Chlorocebus sabaeus PMF1 – Polyamine modulated factor 1

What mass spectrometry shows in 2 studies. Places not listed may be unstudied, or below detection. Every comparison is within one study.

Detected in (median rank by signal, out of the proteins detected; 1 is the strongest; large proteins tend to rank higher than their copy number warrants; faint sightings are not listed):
• COS-7 cells	rank 3600 of 7900 (1 study)
• Vero E6 cells	rank 3200 of 6100 (1 study)
• Vero E6 cells (Chlorocebus sabaeus with Severe acute respiratory syndrome coronavirus 2)	rank 3500 of 6100 (1 study)